## Homo sapiens ATPase family AAA domain-containing protein 5 (ATAD5)

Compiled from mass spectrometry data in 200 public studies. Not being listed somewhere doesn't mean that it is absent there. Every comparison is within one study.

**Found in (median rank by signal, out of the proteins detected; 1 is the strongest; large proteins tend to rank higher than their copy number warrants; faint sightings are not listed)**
- RC-K8 cells | no. 1200 of 7800 (1 study)
- embryoid bodies | no. 1500 of 9500 (1 study)
- OCI-Ly1 cells | no. 1500 of 7900 (1 study)
- KBM-7 cells | no. 1500 of 7500 (1 study)
- K029A cells | no. 1700 of 6600 (1 study)
- tumor interstitial fluid | no. 1100 of 2200 (1 study)
- JJN-3 cells | no. 2200 of 8400 (1 study)
- D283 Med cells | no. 2600 of 9600 (1 study)
- CD4+ T cells | no. 2300 of 7700 (1 study)
- NALM-6 cells | no. 2500 of 8100 (1 study)
- Flp-In T-REx 293 cells | no. 2800 of 8300 (1 study)
- T-ALL cells | no. 2600 of 7500 (1 study)
- THP-1 cells | no. 2500 of 5900 (5 studies, 2400 to 4000)
- blastocyst | no. 2500 of 5800 (1 study)
- T-REx-293 cells | no. 3100 of 8900 (1 study)
- NCI-H929 cells | no. 3100 of 8500 (1 study)
- MCF7 cells | no. 2600 of 5700 (4 studies, 850 to 4100)
- HL-60 cells | no. 2600 of 5600 (2 studies, 1300 to 3900)
- HBEC3-KT cells | no. 2400 of 4600 (1 study)
- KYSE-270 cells | no. 3300 of 8300 (1 study)
- MEL202 R625G-DEG cells | no. 3300 of 7900 (1 study)
- SEM cells | no. 3300 of 8100 (1 study)
- MDA-MB-231 cells | no. 3300 of 6600 (5 studies, 1800 to 5800)
- Jurkat cells | no. 3800 of 8400 (2 studies, 2400 to 5200)
- bone marrow mesenchymal stromal cells | no. 3200 of 5800 (1 study)
- 1321N1 cells | no. 4300 of 11000 (1 study)
- HT-1080 cells | no. 4000 of 8500 (2 studies, 3500 to 4500)
- RKO cells | no. 3600 of 7100 (4 studies, 2300 to 4400)
- HAP1 cells | no. 3700 of 7100 (8 studies, middle half 3300 to 4500)
- embryonic stem cells | no. 4200 of 9000 (3 studies, 3500 to 6000)
- HepG2 cells | no. 3900 of 7500 (4 studies, 3300 to 4600)
- Merkel cell carcinoma xenograft tumor (Homo sapiens with Mus musculus) | no. 4700 of 11000 (1 study)
- HEK293T cells (Homo sapiens with Severe acute respiratory syndrome coronavirus 2) | no. 3300 of 5200 (1 study)
- HMC3 cells | no. 4100 of 8100 (2 studies, 3600 to 4500)
- Kasumi-1 cells | no. 3100 of 4500 (1 study)
- HT-29 cells | no. 3800 of 6800 (1 study)
- 293T cells (Homo sapiens with Severe acute respiratory syndrome coronavirus 2) | no. 4000 of 7600 (1 study)
- HEK293T cells | no. 3900 of 7000 (16 studies, middle half 3400 to 4500)
- 293T cells | no. 4100 of 7600 (1 study)
- Huh7 cells (Homo sapiens with Severe acute respiratory syndrome coronavirus 2) | no. 4100 of 7600 (1 study)
- HaCaT cells (Homo sapiens with Human alphaherpesvirus 1) | no. 3600 of 5800 (1 study)
- A549 cells (Homo sapiens with Simian adenovirus Y25 with Severe acute respiratory syndrome coronavirus 2) | no. 3900 of 6400 (1 study)
- A549 cells (Homo sapiens with Influenza A virus) | no. 4500 of 8600 (1 study)
- PEO1 cells | no. 3800 of 6300 (1 study)
- HEK293 cells | no. 4200 of 7300 (16 studies, middle half 3700 to 4500)
- KM12 cells | no. 4000 of 6700 (1 study)
- MD55A3 cells | no. 4300 of 7700 (1 study)
- U2OS cells | no. 4200 of 7400 (3 studies, 2000 to 6200)
- HEK293 Flp-In cells | no. 4500 of 8400 (1 study)
- synovial fibroblasts | no. 3800 of 6000 (1 study)
- MOLT-4 cells | no. 3500 of 5000 (1 study)
- lymphoma cell lines | no. 4800 of 9100 (1 study)
- fibroblasts | no. 4300 of 7600 (1 study)
- MM.1S cells | no. 4200 of 6900 (2 studies, 3200 to 5100)
- LS180 cells | no. 5300 of 11000 (1 study)
- Huh7 cells | no. 4900 of 9200 (2 studies, 4000 to 5800)
- A375 cells | no. 4600 of 8000 (3 studies, 3300 to 4700)
- A549 cells | no. 4500 of 7700 (6 studies, 2800 to 5800)
- mesenchymal stem cells | no. 4100 of 6300 (1 study)
- HaCaT cells | no. 4400 of 7100 (2 studies, 3700 to 5200)
- cultured breast cell line | no. 4400 of 6900 (1 study)
- K562 cells | no. 4600 of 7500 (8 studies, middle half 4000 to 5000)
- MDA-MB-468 cells | no. 5500 of 11000 (1 study)
- SNU-C5 cells (Homo sapiens with Escherichia coli) | no. 5100 of 9100 (1 study)
- induced pluripotent stem cells | no. 4700 of 7700 (6 studies, 3400 to 6400)
- CD8+ CAR-T cells | no. 4300 of 6400 (1 study)
- SW480 cells | no. 4800 of 7800 (2 studies, 4500 to 5100)
- SNU-C5 cells | no. 4900 of 8000 (1 study)
- COR-L24 cells | no. 5200 of 8500 (1 study)
- TIG-3 cells | no. 4600 of 6700 (1 study)
- glioblastoma cells | no. 4800 of 7200 (1 study)
- GAMG cells | no. 4900 of 7400 (1 study)
- iPSC-derived cardiomyocytes | no. 5900 of 11000 (1 study)
- HCT116 cells | no. 5700 of 9900 (2 studies, 5600 to 5800)
- OV231 cells | no. 4900 of 7200 (1 study)
- foreskin fibroblasts | no. 5500 of 9000 (1 study)
- SUM159PT cells | no. 5000 of 7200 (1 study)
- trophectoderm-like cells | no. 5500 of 8600 (1 study)
- OVCAR-3 cells | no. 5500 of 8700 (2 studies, 4700 to 6400)
- SH-SY5Y cells | no. 5800 of 9400 (3 studies, 1300 to 5900)
- prostate cancer cells | no. 5900 of 9600 (1 study)
- SK-MEL-28 cells | no. 6700 of 11000 (1 study)
- NCI-H660 cells | no. 6500 of 9500 (1 study)

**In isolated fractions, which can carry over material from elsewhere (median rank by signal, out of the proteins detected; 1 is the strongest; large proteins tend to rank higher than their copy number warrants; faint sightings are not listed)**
- Huh7 cells, nucleus | no. 490 of 4200 (1 study)
- SU-DHL-5 cells, chromatin | no. 470 of 3400 (1 study)
- HEK293 cells, chromatin | no. 610 of 4500 (1 study)
- MCF-12F cells, mitochondria | no. 570 of 2100 (1 study)
- RPE1 cells, chromatin | no. 1100 of 4600 (1 study)

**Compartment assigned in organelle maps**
- nucleus, including nucleolus | HCC827 cells, MCF7 cells, NCI-H322 cells, U251 cells
- nucleus | NCI-H1975 cells, NCI-H727 cells, HEK293 cells

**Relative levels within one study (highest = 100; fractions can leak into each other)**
- HCC1954 cells 100, LCC2 cells 88, HCC1569 cells 84, HCC1937 cells 80, down to MCF7 cells 55
- CAL-51 cells 100, HCC38 cells 71, SUM149PT cells 66, HCC1143 cells 65, down to HCC1419 cells 35
- RKO cells 100, induced pluripotent stem cells 57, HT-29 cells 48
- embryonic stem cells 100, embryoid bodies 80, foreskin fibroblasts 57
- embryonic stem cells 100, embryoid bodies 62, foreskin fibroblasts 52
- KYSE-270 cells 100, COR-L24 cells 38, SU.86.86 cells 13, TT cells 8
- HEK293T cells 100, U2OS cells 80, RPE1 cells 51, HCT116 cells 45
- fractions of neural stem cells: nucleus 100, whole 21, cytosol 10

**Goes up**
- ITM2B knockdown vs control — migrasomes purified from human 786-O renal carcinoma cells — 1.6-fold (n=3)
- EBV infection (2 days) vs uninfected — primary B cells isolated from human peripheral blood and cultured — 2.2-fold (n=3)
- EBV infection (4 days) vs uninfected — primary B cells isolated from human peripheral blood and cultured — 8.9-fold (n=3)
- EBV infection (7 days) vs uninfected — primary B cells isolated from human peripheral blood and cultured — 7.6-fold (n=3)
- EBV infection (14 days) vs uninfected — primary B cells isolated from human peripheral blood and cultured — 5.4-fold (n=3)
- EBV infection (28 days) vs uninfected — primary B cells isolated from human peripheral blood and cultured — 4.5-fold (n=3)
- auxin-induced UPF1 depletion (6 h) vs DMSO — human HCT116 cells with auxin-inducible degron-tagged UPF1 — 1.8-fold (n=4)
- auxin-induced UPF1 depletion (12 h) vs DMSO — human HCT116 cells with auxin-inducible degron-tagged UPF1 — 2.2-fold (n=3)
- auxin-induced UPF1 depletion (15 h) vs DMSO — human HCT116 cells with auxin-inducible degron-tagged UPF1 — 1.9-fold (n=5)
- auxin-induced UPF1 depletion (18 h) vs DMSO — human HCT116 cells with auxin-inducible degron-tagged UPF1 — 1.7-fold (n=5)
- auxin-induced UPF1 depletion (24 h) vs DMSO — human HCT116 cells with auxin-inducible degron-tagged UPF1 — 1.6-fold (n=4)
- heat shock vs control — crude chromatin fraction of human HEK293 cells — 3.8-fold (n=3)
- heat shock followed by recovery vs control — crude chromatin fraction of human HEK293 cells — 3-fold (n=3)
- cPDS vs untreated — human HEK293T cells — 1.8-fold (n=5)
- activation for 18 h vs unstimulated — human Jurkat T cells — 1.7-fold (n=3)
- pitavastatin plus GGPP vs pitavastatin alone, in BRAF-inhibitor resistant cells — human K029A melanoma cells — 1.4-fold (n=3)
- squamous cell carcinoma vs adenocarcinoma — early-stage non-small cell lung cancer tumours — 1.5-fold (n=32)
- large cell neuroendocrine carcinoma vs adenocarcinoma — early-stage non-small cell lung cancer tumours — 2.6-fold (n=10)
- stimulation (anti-CD3/CD28, IL-12, IL-18, 18 h) vs IL-2 only — IL-2 expanded human MAIT cells isolated from blood and cultured — 1.8-fold (n=4)
- TBXT-inhibiting DARPin D4 vs control DARPin E3_5, both with IGFBP3 knockout — human UM-Chor1 chordoma cells expressing Cas9 — 2.3-fold (n=3)

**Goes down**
- riboflavin-deficient vs 1 µM riboflavin medium, 144 h — human A375 melanoma cells — 2.2-fold (n=5)
- gefitinib (48 h) vs untreated, both with control siRNA — human A431 epidermoid carcinoma cells — 1.5-fold (n=3)
- gefitinib (48 h) vs untreated, both with BCL6 siRNA — human A431 epidermoid carcinoma cells — 1.4-fold (n=3)
- cisplatin vs dimethylformamide vehicle — human A549 lung carcinoma cells — 3.6-fold (n=5)
- 24 h after induction vs uninduced, both DMSO vehicle — chromatin fraction of human BLaER1 cells — 2.8-fold (n=3)
- covalent PIN1 inhibitor CL41 vs DMSO — cultured human cells — 1.8-fold (n=2)
- covalent PIN1 inhibitor CL71 vs DMSO — cultured human cells — 1.4-fold (n=2)
- FBL knockdown vs scrambled control, 96 h — cultured human cells — 1.4-fold (n=3)
- embryoid body differentiation vs undifferentiated stem cells — embryoid bodies differentiated from human HS980 embryonic stem cells vs human HS980 embryonic stem cells — 1.6-fold (n=3)
- orthochromatic stage vs polychromatophilic stage — FACS-sorted erythroid cells from in vitro differentiation of human CD34+ hematopoietic stem and progenitor cells — 2.2-fold (n=4)
- 5 µM FRB44 vs untreated — patient-derived GNS166 glioma stem cells cultured as adherent neural stem cell cultures — 2-fold (n=4)
- 5 µM FRB56 vs untreated — patient-derived GNS166 glioma stem cells cultured as adherent neural stem cell cultures — 2.2-fold (n=4)
- gefitinib-resistant HCC827/GR vs parental HCC827 — human HCC827 lung adenocarcinoma cells — quantified only in HCC827 parental (n=3)
- CB039 (24 h) vs DMSO — human HCT-116 colon cancer cells — 2.4-fold (n=4)
- HA-tagged Orf9b expression vs mock, in wild-type cells — human HEK293 cells grown on galactose medium — quantified only in WT mock (n=4)
- doxycycline induction of GFP-TDP-43 wild type vs uninduced — human HEK-293 cells with a doxycycline-inducible GFP-TDP-43 wild type transgene — 1.7-fold (n=4)
- BI03058451 (1 µM, 24 h) vs DMSO — human HEK293 cells — 1.5-fold (n=3)
- cycloheximide (100 µg/ml, 24 h) vs DMSO — human HEK293 cells — 1.5-fold (n=3)
- CC-885 (1 µM, 24 h) vs DMSO — human HEK293 cells — 1.5-fold (n=3)
- hypoxia (1% O2, 1 week) vs normoxia (21% O2) — human HEK293 wild-type cells — 1.8-fold (n=3)
- chronic heat stress 39 °C for 1 day vs 37 °C, Hsp90α knockout — human HEK293T cells — 1.5-fold (n=3)
- chronic heat stress 39 °C for 4 days vs 37 °C, Hsp90α knockout — human HEK293T cells — 2.3-fold (n=3)
- cysteine-free medium vs complete medium (24 h) — human HEK293T cells — 1.5-fold (n=4)
- PHD2 and GSTP1 double knockout vs control — human HT29 colorectal cancer cells — 3.9-fold (n=3)
- replicative senescent vs proliferative — NP-40-insoluble fraction of human IMR90 lung fibroblasts — 2.9-fold (n=4)
- replicative senescent vs proliferative, both ATP-supplemented — NP-40-insoluble fraction of human IMR90 lung fibroblasts — 3.1-fold (n=4)
- Inflachromene (5 days) vs untreated — proliferative early-passage human IMR90 lung fibroblasts — quantified only in untreated (n=3)
- DMAG-17 (3 days) vs untreated — proliferative early-passage human IMR90 lung fibroblasts — 4.6-fold (n=3)
- hydrogen peroxide (2 h, lysed 24 h later) vs untreated — proliferative early-passage human IMR90 lung fibroblasts — quantified only in untreated (n=3)
- replicative senescence vs proliferative — human IMR90 lung fibroblasts — 1.8-fold (n=4)
- replicative senescence vs proliferative, both treated with 8 uM Bortezomib for 4 h — human IMR90 lung fibroblasts — 2.1-fold (n=4)
- induced hepatocytes vs iPSCs, both control — induced hepatocytes differentiated from human iPSCs in culture vs human induced pluripotent stem cells — quantified only in iPSC control (n=5)
- Ngn2-induced neurons (18 days) vs hiPSCs — human hiPSC-derived Ngn2-induced neurons vs human hiPSCs — 6.9-fold (n=2)
- day 2 vs day 0 of neuronal differentiation — H9 human embryonic stem cells differentiating into induced neurons by NGN2 induction — 1.3-fold (n=2)
- day 4 vs day 0 of neuronal differentiation — H9 human embryonic stem cells differentiating into induced neurons by NGN2 induction — 1.9-fold (n=2)
- day 6 vs day 0 of neuronal differentiation — H9 human embryonic stem cells differentiating into induced neurons by NGN2 induction — 1.9-fold (n=2)
- day 8 vs day 0 of neuronal differentiation — H9 human embryonic stem cells differentiating into induced neurons by NGN2 induction — 2.3-fold (n=2); this study has 2 more such comparisons
- day 7 of neuronal induction vs undifferentiated iPSCs — human iPSC-derived cells carrying doxycycline-inducible NGN2, cultured feeder-free — quantified only in iPSC (n=3)
- day 14 of neuronal induction vs undifferentiated iPSCs — human iPSC-derived cells carrying doxycycline-inducible NGN2, cultured feeder-free — 5.8-fold (n=3)
- day 14 of neuronal differentiation vs undifferentiated iPSCs — human KOLF2.1J iPSCs differentiated into neurons in culture — 6.2-fold (n=5)
- day 11 of differentiation vs day 0 iPSCs — human Ff-I01 iPSCs differentiated into hepatocyte-like cells in 2D culture — 2-fold (n=3)
- day 13 of differentiation vs day 0 iPSCs — human Ff-I01 iPSCs differentiated into hepatocyte-like cells in 2D culture — 6.3-fold (n=3)
- day 21 of differentiation vs day 0 iPSCs — human Ff-I01 iPSCs differentiated into hepatocyte-like cells in 2D culture — 7.1-fold (n=3)
- pitavastatin (24 h) vs DMSO, in BRAF-inhibitor resistant cells — human K029A melanoma cells — 1.4-fold (n=3)
- CD44 siRNA knockdown vs control — human MDA-MB-231 breast cancer cells — 1.4-fold (n=3)
- palbociclib (7 days) vs DMSO, in serum-containing medium — human MDA-MB-231 breast cancer cells — 4.9-fold (n=2)
- palbociclib (7 days) vs DMSO, serum-free medium for the last 24 h — human MDA-MB-231 breast cancer cells — 4-fold (n=3)
- palbociclib (24 h) vs DMSO — human MM.1S multiple myeloma cells — 1.6-fold (n=2)
- YKL-06-102 (24 h) vs DMSO — human MM.1S multiple myeloma cells — 1.5-fold (n=2)
- crenolanib plus HPI-1 combination vs DMSO control — human MOLM-14 acute myeloid leukemia cells — 1.3-fold (n=3)
- ALKAL2 with lorlatinib vs ALKAL2 alone, 24 h — human NB1 neuroblastoma cells — 1.7-fold (n=2)
- IFN-γ (48 h) vs no IFN-γ, both with PTP4A1 siRNA — human NCI-H1944 lung adenocarcinoma cells — 1.7-fold (n=3)
- ONECUT2 induction with doxycycline vs uninduced — human NCI-H510 small cell lung cancer cells with doxycycline-inducible ONECUT2 — 2.7-fold (n=4)
- compound T (48 h) vs DMSO — human NCI-H660 cells — 1.6-fold (n=3)
- doxycycline-induced CDS2 knockout vs DMSO vehicle — human OMM2.5 uveal melanoma cells expressing Cas9 with a doxycycline-inducible CDS2 sgRNA — 1.7-fold (n=3)
- RMC-7977 (24 h) vs DMSO — human PANC-1 pancreatic cancer cells — 2.3-fold (n=3)
- RMC-7977 (168 h) vs DMSO — human PANC-1 pancreatic cancer cells — 2.6-fold (n=3)
- 500 nM brequinar (7 days) vs DMSO — human PaTu-8902 pancreatic cancer cells — 1.6-fold (n=3)
- 5 uM brequinar (7 days) vs DMSO — human PaTu-8902 pancreatic cancer cells — 2.6-fold (n=3)
- 5 uM brequinar (24 h) vs DMSO — human PaTu-8988T pancreatic cancer cells — 1.7-fold (n=3)
- ZNF217 knockout vs wild type — human RC-K8 lymphoma cell clones — 1.6-fold (n=4)
- CDS2 knockout vs control sgRNA — human SK-MEL-2 melanoma cells — 1.6-fold (n=4)
- hypoxia vs normoxia, both at pH 6.4 — human SW1222 colorectal cancer cells — 3.8-fold (n=3)
- acidic pH 6.4 vs pH 7.4, both in hypoxia — human SW1222 colorectal cancer cells — 2.7-fold (n=3)
- 100 mM ethanol for 48 h vs untreated — human VL-17A cells (HepG2 derivative overexpressing alcohol dehydrogenase and CYP2E1) — 1.8-fold (n=5)

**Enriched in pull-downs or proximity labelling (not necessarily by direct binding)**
- EdU-biotin nascent DNA pull-down vs no biotin-azide control — nascent DNA iPOND pull-downs from human HCT116 cells — quantified only in untreated (n=3)
- tLT330-BirA*Flag pull-down vs BirA*Flag alone — streptavidin pull-downs from human HEK293 cells — 3.1-fold (n=3)
- BmTyr with Cu labeling vs untransfected — human HEK293T cells, nucleus proximity-labeling samples — quantified only in BmTyr Cu (n=3)
- MAFG miniTurbo pull-down (DMSO) vs NLS-miniTurbo control — streptavidin pull-downs of biotinylated proteins from human HEK293T cells expressing miniTurbo fusions — 21-fold (n=2)
- TTP zinc-finger mutant-APEX2 pull-down vs GFP-APEX2 control — streptavidin pull-downs of APEX2-labelled proteins from doxycycline-induced human HEK293T cells expressing APEX2 fusion constructs — 2.2-fold (n=3)
- MBD3-3xFLAG pull-down vs untagged control pull-down — anti-FLAG pull-downs from nuclear extract of human induced pluripotent stem cells — quantified only in MBD3-FLAG (n=3)
- His6-Max pull-down vs His6-GFP control pull-down — His6-tagged bait pull-downs on m-IMAC columns from human MCF-7 cell lysate — 6.9-fold (n=3, technical repeats)
- EZH2 ProtA-TurboID vs IgG control, after DMSO — human NCI-H69 small cell lung cancer cells — 3.2-fold (n=3)
- TurboID-TRIM52 pull-down vs TurboID-EGFP pull-down, both with epoxomicin — streptavidin pull-downs of biotinylated proteins from human RKO cells expressing TurboID-TRIM52 vs streptavidin pull-downs of biotinylated proteins from human RKO cells expressing TurboID-EGFP — 3.5-fold (n=3)
- H3K9me3-targeted ProtA-Turbo vs IgG-targeted control — streptavidin pull-downs after antibody-targeted ProtA-Turbo biotinylation in human U937 cells — 2.5-fold (n=3)

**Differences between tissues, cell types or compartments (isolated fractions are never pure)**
- foreskin fibroblasts vs H9 embryonic stem cells — Homo sapiens — 1.7-fold lower (n=3)
- foreskin fibroblasts vs HS980 embryonic stem cells — Homo sapiens — 1.9-fold lower (n=3)
- nucleus vs whole cell input — human neural stem cells — 4.6-fold higher (n=4)
- nucleus vs cytosol — human neural stem cells — 9.2-fold higher (n=4)
- RKO cells vs iPSCs — Homo sapiens — 1.7-fold higher (n=3)

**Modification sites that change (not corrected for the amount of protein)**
- K25 acetylation (Q96QE3): KANSL2 knockout vs wild type — human JJN3 multiple myeloma cells — 1.5-fold lower (n=4)
- S1115 phosphorylation (Q96QE3): copanlisib plus subasumstat (24 h) vs vehicle control (24 h) — human pancreatic ductal adenocarcinoma cells — 1.6-fold lower (n=3)
- S1116 phosphorylation (Q96QE3): copanlisib plus subasumstat (24 h) vs vehicle control (24 h) — human pancreatic ductal adenocarcinoma cells — 1.6-fold lower (n=3)
- S1214 phosphorylation (Q96QE3): DYRK1A(WT)-SFB overexpression vs parental — human RPE-1 retinal pigment epithelial cells — 3.9-fold lower (n=4)
- S1214 phosphorylation (Q96QE3): kinase-dead DYRK1A(K188R)-SFB vs wild-type DYRK1A-SFB overexpression — human RPE-1 retinal pigment epithelial cells — 2.9-fold higher (n=4)
- S1222 phosphorylation (Q96QE3): copanlisib (24 h) vs vehicle control (24 h) — human pancreatic ductal adenocarcinoma cells — 2-fold lower (n=3)
- S1222 phosphorylation (Q96QE3): copanlisib plus subasumstat (24 h) vs vehicle control (24 h) — human pancreatic ductal adenocarcinoma cells — 1.8-fold lower (n=3)
- S1222 phosphorylation (Q96QE3): DYRK1A(WT)-SFB overexpression vs parental — human RPE-1 retinal pigment epithelial cells — 4-fold lower (n=4)
- S1222 phosphorylation (Q96QE3): kinase-dead DYRK1A(K188R)-SFB vs wild-type DYRK1A-SFB overexpression — human RPE-1 retinal pigment epithelial cells — 3.7-fold higher (n=4)
- S1222 phosphorylation (Q96QE3): 8 days vs 0 min of differentiation — human pluripotent stem cells differentiating into cerebral organoids — 1.5-fold lower (n=4)
- S1244 phosphorylation (Q96QE3): vvDD-IL2 vaccinia virus infection vs mock — human PANC-1 pancreatic carcinoma cells — 1.6-fold lower (n=4)
- S1552 phosphorylation (Q96QE3): 30 min anti-IgM stimulation vs unstimulated, both with DMSO solvent — human BL-2 Burkitt lymphoma cells — 2-fold higher (n=2)
- S306 phosphorylation (Q96QE3): hypoxia and glucose deprivation vs normoxia and glucose-replete — human 5637 bladder cancer cells — quantified only in 5637 normoxia (n=3)
- S306 phosphorylation (Q96QE3): DYRK1A(WT)-SFB overexpression vs parental — human RPE-1 retinal pigment epithelial cells — 3.4-fold lower (n=4)
- S306 phosphorylation (Q96QE3): kinase-dead DYRK1A(K188R)-SFB vs wild-type DYRK1A-SFB overexpression — human RPE-1 retinal pigment epithelial cells — 2.8-fold higher (n=4)
- S311 phosphorylation (Q96QE3): DYRK1A(WT)-SFB overexpression vs parental — human RPE-1 retinal pigment epithelial cells — 2.2-fold lower (n=4)
- S311 phosphorylation (Q96QE3): kinase-dead DYRK1A(K188R)-SFB vs wild-type DYRK1A-SFB overexpression — human RPE-1 retinal pigment epithelial cells — 2.2-fold higher (n=4)
- S356 phosphorylation (Q96QE3): cisplatin for 24 h vs untreated, V5-CT45 cells — human OVCAR5 ovarian cancer cells — quantified only in CT45 untreated (n=4)
- S356 phosphorylation (Q96QE3): LB-100 (4 µM, 12 h) vs untreated — human SW-480 colorectal adenocarcinoma cells — 1.9-fold lower (n=4)
- S44 phosphorylation (Q96QE3): 30 min anti-IgM stimulation vs unstimulated, both with DMSO solvent — human BL-2 Burkitt lymphoma cells — 2.2-fold lower (n=2)
- S44 phosphorylation (Q96QE3): MRTX1257 (24 h) vs DMSO — human NCI-H358 lung cancer cells — 2.6-fold lower (n=4)
- S44 phosphorylation (Q96QE3): vvDD-IL2 vaccinia virus infection vs mock — human PANC-1 pancreatic carcinoma cells — 2.8-fold lower (n=4)
- S44 phosphorylation (Q96QE3): LB-100 (4 µM, 12 h) vs untreated — human SW-480 colorectal adenocarcinoma cells — 1.7-fold lower (n=4)
- S566 phosphorylation (Q96QE3): 30 min anti-IgM stimulation vs unstimulated, both with DMSO solvent — human BL-2 Burkitt lymphoma cells — 2-fold higher (n=2)
- S602 phosphorylation (Q96QE3): HBSS starvation (1 h) vs fed DMEM — human A549 cells — 5.6-fold higher (n=6)
- S602 phosphorylation (Q96QE3): 30 min anti-IgM stimulation vs unstimulated, both with DMSO solvent — human BL-2 Burkitt lymphoma cells — 2-fold higher (n=2)
- S602 phosphorylation (Q96QE3): 10% serum (10 min) vs untreated — human BT-474 cells — 57-fold higher (n=4)
- S602 phosphorylation (Q96QE3): 10% serum (10 min) vs untreated — human cardiac myocytes (HCM) in culture — 36-fold higher (n=4)
- S602 phosphorylation (Q96QE3): 10% serum (10 min) vs untreated — human DLD-1 cells — 80-fold higher (n=4)
- S602 phosphorylation (Q96QE3): 10% serum (10 min) vs untreated — human HaCaT cells — 130-fold higher (n=4)
- S602 phosphorylation (Q96QE3): additional 10% serum (10 min) vs untreated — human SU-DHL-4 cells — 11-fold higher (n=4)
- S602 phosphorylation (Q96QE3): trametinib (1 µM, 2 h) vs DMSO — human WM239a melanoma cells stably expressing BRAF V600E — 8.2-fold lower (n=4)
- S614 phosphorylation (Q96QE3): DYRK1A(WT)-SFB overexpression vs parental — human RPE-1 retinal pigment epithelial cells — 2.6-fold lower (n=4)
- S614 phosphorylation (Q96QE3): kinase-dead DYRK1A(K188R)-SFB vs wild-type DYRK1A-SFB overexpression — human RPE-1 retinal pigment epithelial cells — 2.1-fold higher (n=4)
- S70 phosphorylation (Q96QE3): 8 days vs 0 min of differentiation — human pluripotent stem cells differentiating into cerebral organoids — 1.6-fold lower (n=4)
- S756 phosphorylation (Q96QE3): 10% serum (10 min) vs untreated — human HaCaT cells — 13-fold higher (n=4)
- S817 phosphorylation (Q96QE3): 30 min anti-IgM stimulation vs unstimulated, both with DMSO solvent — human BL-2 Burkitt lymphoma cells — 1.3-fold lower (n=2)
- S817 phosphorylation (Q96QE3): orthochromatic stage vs polychromatophilic stage — FACS-sorted erythroid cells from in vitro differentiation of human CD34+ hematopoietic stem and progenitor cells — 2.1-fold lower (n=4)
- S817 phosphorylation (Q96QE3): 10% serum (10 min) vs untreated — human HaCaT cells — 79-fold higher (n=4)
- S817 phosphorylation (Q96QE3): LB-100 (4 µM, 12 h) vs untreated — human SW-480 colorectal adenocarcinoma cells — 2.1-fold lower (n=4)
- S86 phosphorylation (Q96QE3): HBSS starvation (1 h) vs fed DMEM — human A549 cells — 1.9-fold lower (n=6)
- S86 phosphorylation (Q96QE3): vvDD-IL2 vaccinia virus infection vs mock — human PANC-1 pancreatic carcinoma cells — 2-fold lower (n=4)
- S86 phosphorylation (Q96QE3): 4 days vs 0 min of differentiation — human pluripotent stem cells differentiating into cerebral organoids — 1.4-fold lower (n=4)
- S86 phosphorylation (Q96QE3): 8 days vs 0 min of differentiation — human pluripotent stem cells differentiating into cerebral organoids — 1.7-fold lower (n=4)
- S86 phosphorylation (Q96QE3): LB-100 (4 µM, 12 h) vs untreated — human SW-480 colorectal adenocarcinoma cells — 1.8-fold lower (n=4)
- S89 phosphorylation (Q96QE3): 4 days vs 0 min of differentiation — human pluripotent stem cells differentiating into cerebral organoids — 1.8-fold lower (n=4)
- S89 phosphorylation (Q96QE3): 8 days vs 0 min of differentiation — human pluripotent stem cells differentiating into cerebral organoids — 2.6-fold lower (n=4)
- T1213 phosphorylation (Q96QE3): USP7 inhibitor (2 h) vs untreated — human retinal pigment epithelial cells — 1.3-fold lower (n=3)
- T1213 phosphorylation (Q96QE3): USP7 inhibitor (4 h) vs untreated — human retinal pigment epithelial cells — 1.5-fold lower (n=2)
- T1213 phosphorylation (Q96QE3): okadaic acid vs untreated — human retinal pigment epithelial cells — 1.6-fold lower (n=3)
- T590 phosphorylation (Q96QE3): HBSS starvation (1 h) vs fed DMEM — human A549 cells — 1.9-fold lower (n=6)
- T590 phosphorylation (Q96QE3): 30 min anti-IgM stimulation vs unstimulated, both with DMSO solvent — human BL-2 Burkitt lymphoma cells — 1.7-fold lower (n=2)
- T590 phosphorylation (Q96QE3): 10% serum (10 min) vs untreated — human HaCaT cells — 2.1-fold lower (n=4)
- T590 phosphorylation (Q96QE3): 8 days vs 0 min of differentiation — human pluripotent stem cells differentiating into cerebral organoids — 1.5-fold lower (n=4)
- T590 phosphorylation (Q96QE3): additional 10% serum (10 min) vs untreated — human SU-DHL-4 cells — 2.6-fold lower (n=4)
- T603 phosphorylation (Q96QE3): 30 min anti-IgM stimulation vs unstimulated, both with DMSO solvent — human BL-2 Burkitt lymphoma cells — 1.5-fold lower (n=2)
- T603 phosphorylation (Q96QE3): 8 days vs 0 min of differentiation — human pluripotent stem cells differentiating into cerebral organoids — 1.5-fold lower (n=4)